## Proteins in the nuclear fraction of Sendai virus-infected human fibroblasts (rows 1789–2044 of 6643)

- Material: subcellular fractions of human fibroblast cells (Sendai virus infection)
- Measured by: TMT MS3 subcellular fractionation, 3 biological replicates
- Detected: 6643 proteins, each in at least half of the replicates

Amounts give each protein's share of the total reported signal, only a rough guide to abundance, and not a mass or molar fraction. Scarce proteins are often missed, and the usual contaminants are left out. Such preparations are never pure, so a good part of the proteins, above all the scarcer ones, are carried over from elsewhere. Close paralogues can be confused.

- IVD – Isovaleryl-CoA dehydrogenase, mitochondrial [P26440] [0.014%]
- HGS – Hepatocyte growth factor-regulated tyrosine kinase substrate [O14964] [0.014%]
- RPS25 – Small ribosomal subunit protein eS25 [P62851] [0.014%]
- AAK1 – AP2-associated protein kinase 1 [Q2M2I8] [0.014%]
- CLPTM1 – Putative lipid scramblase CLPTM1 [O96005] [0.014%]
- POLB – DNA polymerase beta [P06746] [0.014%]
- PRIM2 – DNA primase large subunit [P49643] [0.014%]
- HARS1 – Histidine--tRNA ligase, cytoplasmic [P12081] [0.014%]
- BANF1 – Barrier-to-autointegration factor [O75531] [0.014%]
- PDLIM1 – PDZ and LIM domain protein 1 [O00151] [0.014%]
- TTF2 – Transcription termination factor 2 [Q9UNY4] [0.014%]
- PAPSS1 – Bifunctional 3'-phosphoadenosine 5'-phosphosulfate synthase 1 [O43252] [0.014%]
- SNRPC – U1 small nuclear ribonucleoprotein C [P09234] [0.014%]
- HMGA2 – High mobility group protein HMGI-C [P52926] [0.014%]
- TRPV2 – Transient receptor potential cation channel subfamily V member 2 [Q9Y5S1] [0.014%]
- OXCT1 – Succinyl-CoA:3-ketoacid coenzyme A transferase 1, mitochondrial [P55809] [0.014%]
- CANT1 – Soluble calcium-activated nucleotidase 1 [Q8WVQ1] [0.014%]
- KIF14 – Kinesin-like protein KIF14 [Q15058] [0.014%]
- REPS1 – RalBP1-associated Eps domain-containing protein 1 [Q96D71] [0.014%]
- DNAJA2 – DnaJ homolog subfamily A member 2 [O60884] [0.014%]
- LRRC47 – Leucine-rich repeat-containing protein 47 [Q8N1G4] [0.014%]
- ETFDH – Electron transfer flavoprotein-ubiquinone oxidoreductase, mitochondrial [Q16134] [0.014%]
- STT3B – Dolichyl-diphosphooligosaccharide--protein glycosyltransferase subunit STT3B [Q8TCJ2] [0.014%]
- MFAP1 – Microfibrillar-associated protein 1 [P55081] [0.014%]
- ORC3 – Origin recognition complex subunit 3 [Q9UBD5] [0.014%]
- NSRP1 – Nuclear speckle splicing regulatory protein 1 [Q9H0G5] [0.014%]
- CNTNAP1 – Contactin-associated protein 1 [P78357] [0.014%]
- SSBP1 – Single-stranded DNA-binding protein, mitochondrial [Q04837] [0.014%]
- SCYL1 – N-terminal kinase-like protein [Q96KG9] [0.014%]
- NDUFA9 – NADH dehydrogenase [ubiquinone] 1 alpha subcomplex subunit 9, mitochondrial [Q16795] [0.014%]
- COL4A2 – Collagen alpha-2(IV) chain [P08572] [0.014%]
- SAR1A – Small COPII coat GTPase SAR1A [Q9NR31] [0.014%]
- GTF3C3 – General transcription factor 3C polypeptide 3 [Q9Y5Q9] [0.014%]
- PAICS – Bifunctional phosphoribosylaminoimidazole carboxylase/phosphoribosylaminoimidazole succinocarboxamide synthetase [P22234] [0.014%]
- KDM2A – Lysine-specific demethylase 2A [Q9Y2K7] [0.014%]
- MRPL37 – Large ribosomal subunit protein mL37 [Q9BZE1] [0.014%]
- PGD – 6-phosphogluconate dehydrogenase, decarboxylating [P52209] [0.014%]
- APPL2 – DCC-interacting protein 13-beta [Q8NEU8] [0.014%]
- COPG2 – Coatomer subunit gamma-2 [Q9UBF2] [0.014%]
- GBF1 – Golgi-specific brefeldin A-resistance guanine nucleotide exchange factor 1 [Q92538] [0.014%]
- STK24 – Serine/threonine-protein kinase 24 [Q9Y6E0] [0.014%]
- IRF2BP2 – Interferon regulatory factor 2-binding protein 2 [Q7Z5L9] [0.014%]
- ADD1 – Alpha-adducin [P35611] [0.014%]
- RNGTT – mRNA-capping enzyme [O60942] [0.014%]
- POLE – DNA polymerase epsilon catalytic subunit A [Q07864] [0.014%]
- ECM1 – Extracellular matrix protein 1 [Q16610] [0.014%]
- ATP2C1 – Calcium-transporting ATPase type 2C member 1 [P98194] [0.014%]
- F – Fusion glycoprotein F0 [P12575] from Sendai virus [0.014%]
- NDUFA10 – NADH dehydrogenase [ubiquinone] 1 alpha subcomplex subunit 10, mitochondrial [O95299] [0.014%]
- GTF2F1 – General transcription factor IIF subunit 1 [P35269] [0.014%]
- RASA3 – Ras GTPase-activating protein 3 [Q14644] [0.014%]
- ANKRD17 – Ankyrin repeat domain-containing protein 17 [O75179] [0.014%]
- HEATR3 – HEAT repeat-containing protein 3 [Q7Z4Q2] [0.014%]
- GNPAT – Dihydroxyacetone phosphate acyltransferase [O15228] [0.014%]
- SEL1L – Protein sel-1 homolog 1 [Q9UBV2] [0.014%]
- RPS26 – Small ribosomal subunit protein eS26 [P62854] [0.014%]
- MYO10 – Unconventional myosin-X [Q9HD67] [0.014%]
- MRPS5 – Small ribosomal subunit protein uS5m [P82675] [0.014%]
- EHMT2 – Histone-lysine N-methyltransferase EHMT2 [Q96KQ7] [0.014%]
- KIN – DNA/RNA-binding protein KIN17 [O60870] [0.014%]
- CSNK2B – Casein kinase II subunit beta [P67870] [0.014%]
- RBM12B – RNA-binding protein 12B [Q8IXT5] [0.014%]
- RPL29 – Large ribosomal subunit protein eL29 [P47914] [0.014%]
- EIF2AK4 – eIF-2-alpha kinase GCN2 [Q9P2K8] [0.014%]
- DDX19B – ATP-dependent RNA helicase DDX19B [Q9UMR2] [0.014%]
- COL18A1 – Collagen alpha-1(XVIII) chain [P39060] [0.014%]
- KLC1 – Kinesin light chain 1 [Q07866] [0.014%]
- CAPZA1 – F-actin-capping protein subunit alpha-1 [P52907] [0.013%]
- ADD3 – Gamma-adducin [Q9UEY8] [0.013%]
- MT-CO2 – Cytochrome c oxidase subunit 2 [P00403] [0.013%]
- EZH2 – Histone-lysine N-methyltransferase EZH2 [Q15910] [0.013%]
- FCHO2 – F-BAR domain only protein 2 [Q0JRZ9] [0.013%]
- ZMYND11 – Zinc finger MYND domain-containing protein 11 [Q15326] [0.013%]
- MED13 – Mediator of RNA polymerase II transcription subunit 13 [Q9UHV7] [0.013%]
- ABCF1 – ATP-binding cassette sub-family F member 1 [Q8NE71] [0.013%]
- ARIH1 – E3 ubiquitin-protein ligase ARIH1 [Q9Y4X5] [0.013%]
- MCAM – Cell surface glycoprotein MUC18 [P43121] [0.013%]
- BBX – HMG box transcription factor BBX [Q8WY36] [0.013%]
- PSMA3 – Proteasome subunit alpha type-3 [P25788] [0.013%]
- SUN1 – SUN domain-containing protein 1 [O94901] [0.013%]
- TEX2 – Testis-expressed protein 2 [Q8IWB9] [0.013%]
- PARP4 – Protein mono-ADP-ribosyltransferase PARP4 [Q9UKK3] [0.013%]
- ZC3H15 – Zinc finger CCCH domain-containing protein 15 [Q8WU90] [0.013%]
- GNA11 – Guanine nucleotide-binding protein subunit alpha-11 [P29992] [0.013%]
- NPLOC4 – Nuclear protein localization protein 4 homolog [Q8TAT6] [0.013%]
- CENPB – Major centromere autoantigen B [P07199] [0.013%]
- CWC22 – Pre-mRNA-splicing factor CWC22 homolog [Q9HCG8] [0.013%]
- DAB2IP – Disabled homolog 2-interacting protein [Q5VWQ8] [0.013%]
- UTP25 – U3 small nucleolar RNA-associated protein 25 homolog [Q68CQ4] [0.013%]
- RAB18 – Ras-related protein Rab-18 [Q9NP72] [0.013%]
- MAVS – Mitochondrial antiviral-signaling protein [Q7Z434] [0.013%]
- METTL3 – N(6)-adenosine-methyltransferase catalytic subunit METTL3 [Q86U44] [0.013%]
- DNMBP – Dynamin-binding protein [Q6XZF7] [0.013%]
- SRSF6 – Serine/arginine-rich splicing factor 6 [Q13247] [0.013%]
- ZNF318 – Zinc finger protein 318 [Q5VUA4] [0.013%]
- APOOL – MICOS complex subunit MIC27 [Q6UXV4] [0.013%]
- ARMCX3 – Armadillo repeat-containing X-linked protein 3 [Q9UH62] [0.013%]
- JUNB – Transcription factor JunB [P17275] [0.013%]
- ATP11C – Phospholipid-transporting ATPase IG [Q8NB49] [0.013%]
- MRPL24 – Large ribosomal subunit protein uL24m [Q96A35] [0.013%]
- CAMSAP2 – Calmodulin-regulated spectrin-associated protein 2 [Q08AD1] [0.013%]
- ABCC4 – ATP-binding cassette sub-family C member 4 [O15439] [0.013%]
- NMT1 – Glycylpeptide N-tetradecanoyltransferase 1 [P30419] [0.013%]
- ANO6 – Anoctamin-6 [Q4KMQ2] [0.013%]
- RPA3 – Replication protein A 14 kDa subunit [P35244] [0.013%]
- RAB3GAP2 – Rab3 GTPase-activating protein non-catalytic subunit [Q9H2M9] [0.013%]
- MICU1 – Calcium uptake protein 1, mitochondrial [Q9BPX6] [0.013%]
- PKD2 – Polycystin-2 [Q13563] [0.013%]
- SFSWAP – Splicing factor, suppressor of white-apricot homolog [Q12872] [0.013%]
- COX4I1 – Cytochrome c oxidase subunit 4 isoform 1, mitochondrial [P13073] [0.013%]
- UQCRB – Cytochrome b-c1 complex subunit 7 [P14927] [0.013%]
- PSMA2 – Proteasome subunit alpha type-2 [P25787] [0.013%]
- COIL – Coilin [P38432] [0.013%]
- DRG1 – Developmentally-regulated GTP-binding protein 1 [Q9Y295] [0.013%]
- ZNF532 – Zinc finger protein 532 [Q9HCE3] [0.013%]
- PSME4 – Proteasome activator complex subunit 4 [Q14997] [0.013%]
- ALDH9A1 – 4-trimethylaminobutyraldehyde dehydrogenase [P49189] [0.013%]
- FKBP5 – Peptidyl-prolyl cis-trans isomerase FKBP5 [Q13451] [0.013%]
- HCFC2 – Host cell factor 2 [Q9Y5Z7] [0.013%]
- DYNLL1 – Dynein light chain 1, cytoplasmic [P63167] [0.013%]
- RPLP0 – Large ribosomal subunit protein uL10 [P05388] [0.013%]
- ARHGEF40 – Rho guanine nucleotide exchange factor 40 [Q8TER5] [0.013%]
- ITGA11 – Integrin alpha-11 [Q9UKX5] [0.013%]
- SCCPDH – Saccharopine dehydrogenase-like oxidoreductase [Q8NBX0] [0.013%]
- PPA2 – Inorganic pyrophosphatase 2, mitochondrial [Q9H2U2] [0.013%]
- ENG – Endoglin [P17813] [0.013%]
- CD248 – Endosialin [Q9HCU0] [0.013%]
- PSMD4 – 26S proteasome non-ATPase regulatory subunit 4 [P55036] [0.013%]
- MAP7D1 – MAP7 domain-containing protein 1 [Q3KQU3] [0.013%]
- FOXP1 – Forkhead box protein P1 [Q9H334] [0.013%]
- GOLGA5 – Golgin subfamily A member 5 [Q8TBA6] [0.013%]
- CTDP1 – RNA polymerase II subunit A C-terminal domain phosphatase [Q9Y5B0] [0.013%]
- RHOT2 – Mitochondrial Rho GTPase 2 [Q8IXI1] [0.013%]
- ARHGEF12 – Rho guanine nucleotide exchange factor 12 [Q9NZN5] [0.013%]
- MINPP1 – Multiple inositol polyphosphate phosphatase 1 [Q9UNW1] [0.013%]
- POGLUT1 – Protein O-glucosyltransferase 1 [Q8NBL1] [0.013%]
- TUT7 – Terminal uridylyltransferase 7 [Q5VYS8] [0.013%]
- AP2S1 – AP-2 complex subunit sigma [P53680] [0.013%]
- NID2 – Nidogen-2 [Q14112] [0.013%]
- GPS1 – COP9 signalosome complex subunit 1 [Q13098] [0.013%]
- PI4KA – Phosphatidylinositol 4-kinase alpha [P42356] [0.013%]
- STRN3 – Striatin-3 [Q13033] [0.013%]
- NUDC – Nuclear migration protein nudC [Q9Y266] [0.013%]
- MRPS31 – Small ribosomal subunit protein mS31 [Q92665] [0.013%]
- UQCRFS1P1 – Putative cytochrome b-c1 complex subunit Rieske-like protein 1 [P0C7P4] [0.013%]
- SPARC – SPARC [P09486] [0.013%]
- TXNRD1 – Thioredoxin reductase 1, cytoplasmic [Q16881] [0.013%]
- TAOK1 – Serine/threonine-protein kinase TAO1 [Q7L7X3] [0.013%]
- CCN1 – CCN family member 1 [O00622] [0.013%]
- SPIN1 – Spindlin-1 [Q9Y657] [0.013%]
- GNB4 – Guanine nucleotide-binding protein subunit beta-4 [Q9HAV0] [0.013%]
- COPS3 – COP9 signalosome complex subunit 3 [Q9UNS2] [0.013%]
- ADRM1 – Proteasomal ubiquitin receptor ADRM1 [Q16186] [0.013%]
- FAM98A – Protein FAM98A [Q8NCA5] [0.013%]
- SEC16A – Protein transport protein Sec16A [O15027] [0.013%]
- APP – Amyloid-beta precursor protein [P05067] [0.013%]
- NKTR – NK-tumor recognition protein [P30414] [0.013%]
- ZRANB2 – Zinc finger Ran-binding domain-containing protein 2 [O95218] [0.013%]
- RAB14 – Ras-related protein Rab-14 [P61106] [0.013%]
- RBM42 – RNA-binding protein 42 [Q9BTD8] [0.013%]
- SCFD2 – Sec1 family domain-containing protein 2 [Q8WU76] [0.013%]
- PTPN11 – Tyrosine-protein phosphatase non-receptor type 11 [Q06124] [0.013%]
- SP1 – Transcription factor Sp1 [P08047] [0.013%]
- PPAN – Suppressor of SWI4 1 homolog [Q9NQ55] [0.013%]
- NOM1 – Nucleolar MIF4G domain-containing protein 1 [Q5C9Z4] [0.013%]
- NACC1 – Nucleus accumbens-associated protein 1 [Q96RE7] [0.013%]
- UIMC1 – BRCA1-A complex subunit RAP80 [Q96RL1] [0.013%]
- ASPM – Abnormal spindle-like microcephaly-associated protein [Q8IZT6] [0.013%]
- SNRPG – Small nuclear ribonucleoprotein G [P62308] [0.013%]
- CYC1 – Cytochrome c1, heme protein, mitochondrial [P08574] [0.013%]
- SCAF1 – Splicing factor, arginine/serine-rich 19 [Q9H7N4] [0.013%]
- PLCB1 – 1-phosphatidylinositol 4,5-bisphosphate phosphodiesterase beta-1 [Q9NQ66] [0.013%]
- ANKFY1 – Rabankyrin-5 [Q9P2R3] [0.013%]
- RFX1 – MHC class II regulatory factor RFX1 [P22670] [0.013%]
- PTGES2 – Prostaglandin E synthase 2 [Q9H7Z7] [0.013%]
- MCCC2 – Methylcrotonoyl-CoA carboxylase beta chain, mitochondrial [Q9HCC0] [0.013%]
- GNS – N-acetylglucosamine-6-sulfatase [P15586] [0.013%]
- CRAT – Carnitine O-acetyltransferase [P43155] [0.013%]
- SEC23IP – SEC23-interacting protein [Q9Y6Y8] [0.013%]
- CTBP1 – C-terminal-binding protein 1 [Q13363] [0.013%]
- WDR11 – WD repeat-containing protein 11 [Q9BZH6] [0.013%]
- MAP4K4 – Mitogen-activated protein kinase kinase kinase kinase 4 [O95819] [0.013%]
- TSFM – Elongation factor Ts, mitochondrial [P43897] [0.013%]
- AXL – Tyrosine-protein kinase receptor UFO [P30530] [0.013%]
- CLASP2 – CLIP-associating protein 2 [O75122] [0.013%]
- SDF4 – 45 kDa calcium-binding protein [Q9BRK5] [0.013%]
- PRIM1 – DNA primase small subunit [P49642] [0.013%]
- BAG2 – BAG family molecular chaperone regulator 2 [O95816] [0.013%]
- TEAD3 – Transcriptional enhancer factor TEF-5 [Q99594] [0.013%]
- FOSL1 – Fos-related antigen 1 [P15407] [0.013%]
- TBL1X – F-box-like/WD repeat-containing protein TBL1X [O60907] [0.013%]
- RAB34 – Ras-related protein Rab-34 [Q9BZG1] [0.013%]
- YWHAG – 14-3-3 protein gamma [P61981] [0.013%]
- RAB1B – Ras-related protein Rab-1B [Q9H0U4] [0.013%]
- GATD3 – Glutamine amidotransferase-like class 1 domain-containing protein 3, mitochondrial [P0DPI2] [0.013%]
- GREM1 – Gremlin-1 [O60565] [0.013%]
- PPP1R12C – Protein phosphatase 1 regulatory subunit 12C [Q9BZL4] [0.013%]
- CLUH – Clustered mitochondria protein homolog [O75153] [0.013%]
- TRIP4 – Activating signal cointegrator 1 [Q15650] [0.013%]
- INPPL1 – Phosphatidylinositol 3,4,5-trisphosphate 5-phosphatase 2 [O15357] [0.013%]
- DENND2B – DENN domain-containing protein 2B [P78524] [0.013%]
- H1-2 – Histone H1.2 [P16403] [0.013%]
- RPL27A – Large ribosomal subunit protein uL15 [P46776] [0.013%]
- LSM4 – U6 snRNA-associated Sm-like protein LSm4 [Q9Y4Z0] [0.013%]
- EPS15 – Epidermal growth factor receptor substrate 15 [P42566] [0.013%]
- PLCB4 – 1-phosphatidylinositol 4,5-bisphosphate phosphodiesterase beta-4 [Q15147] [0.013%]
- TGOLN2 – Trans-Golgi network integral membrane protein 2 [O43493] [0.013%]
- HBS1L – HBS1-like protein [Q9Y450] [0.013%]
- AAAS – Aladin [Q9NRG9] [0.013%]
- USP36 – Ubiquitin carboxyl-terminal hydrolase 36 [Q9P275] [0.013%]
- SP110 – Sp110 nuclear body protein [Q9HB58] [0.013%]
- NDUFS3 – NADH dehydrogenase [ubiquinone] iron-sulfur protein 3, mitochondrial [O75489] [0.012%]
- EXOSC5 – Exosome complex component RRP46 [Q9NQT4] [0.012%]
- NFS1 – Cysteine desulfurase [Q9Y697] [0.012%]
- LRRC8C – Volume-regulated anion channel subunit LRRC8C [Q8TDW0] [0.012%]
- KIRREL1 – Kin of IRRE-like protein 1 [Q96J84] [0.012%]
- UBXN4 – UBX domain-containing protein 4 [Q92575] [0.012%]
- WDR18 – WD repeat-containing protein 18 [Q9BV38] [0.012%]
- PPHLN1 – Periphilin-1 [Q8NEY8] [0.012%]
- KPNA2 – Importin subunit alpha-1 [P52292] [0.012%]
- PHF5A – PHD finger-like domain-containing protein 5A [Q7RTV0] [0.012%]
- SF3B5 – Splicing factor 3B subunit 5 [Q9BWJ5] [0.012%]
- CSNK2A2 – Casein kinase II subunit alpha' [P19784] [0.012%]
- KHDRBS3 – KH domain-containing, RNA-binding, signal transduction-associated protein 3 [O75525] [0.012%]
- NMD3 – 60S ribosomal export protein NMD3 [Q96D46] [0.012%]
- DNAJB1 – DnaJ homolog subfamily B member 1 [P25685] [0.012%]
- MCTS1 – Malignant T-cell-amplified sequence 1 [Q9ULC4] [0.012%]
- SLC25A22 – Mitochondrial glutamate carrier 1 [Q9H936] [0.012%]
- NRAS – GTPase NRas [P01111] [0.012%]
- ARGLU1 – Arginine and glutamate-rich protein 1 [Q9NWB6] [0.012%]
- CDH13 – Cadherin-13 [P55290] [0.012%]
- CDK2 – Cyclin-dependent kinase 2 [P24941] [0.012%]
- SLC25A31 – ADP/ATP translocase 4 [Q9H0C2] [0.012%]
- NMNAT1 – Nicotinamide/nicotinic acid mononucleotide adenylyltransferase 1 [Q9HAN9] [0.012%]
- SH3PXD2A – SH3 and PX domain-containing protein 2A [Q5TCZ1] [0.012%]
- VPS33A – Vacuolar protein sorting-associated protein 33A [Q96AX1] [0.012%]
- SNRPF – Small nuclear ribonucleoprotein F [P62306] [0.012%]
- LNPK – Endoplasmic reticulum junction formation protein lunapark [Q9C0E8] [0.012%]
- ARPC5 – Actin-related protein 2/3 complex subunit 5 [O15511] [0.012%]
- STRN – Striatin [O43815] [0.012%]
- UFD1 – Ubiquitin recognition factor in ER-associated degradation protein 1 [Q92890] [0.012%]
- TUBGCP2 – Gamma-tubulin complex component 2 [Q9BSJ2] [0.012%]
- HAT1 – Histone acetyltransferase type B catalytic subunit [O14929] [0.012%]
- NCAPG – Condensin complex subunit 3 [Q9BPX3] [0.012%]
- YEATS2 – YEATS domain-containing protein 2 [Q9ULM3] [0.012%]
- CC2D1A – Coiled-coil and C2 domain-containing protein 1A [Q6P1N0] [0.012%]
- SSR1 – Translocon-associated protein subunit alpha [P43307] [0.012%]
- MAP7D3 – MAP7 domain-containing protein 3 [Q8IWC1] [0.012%]
- PIK3C2A – Phosphatidylinositol 4-phosphate 3-kinase C2 domain-containing subunit alpha [O00443] [0.012%]
- MOXD1 – DBH-like monooxygenase protein 1 [Q6UVY6] [0.012%]
- ARPC5L – Actin-related protein 2/3 complex subunit 5-like protein [Q9BPX5] [0.012%]
- SMARCA2 – SWI/SNF-related matrix-associated actin-dependent regulator of chromatin subfamily A member 2 [P51531] [0.012%]
- EIF4H – Eukaryotic translation initiation factor 4H [Q15056] [0.012%]
- CDK1 – Cyclin-dependent kinase 1 [P06493] [0.012%]
- ERCC6 – DNA excision repair protein ERCC-6 [Q03468] [0.012%]
- ARHGAP1 – Rho GTPase-activating protein 1 [Q07960] [0.012%]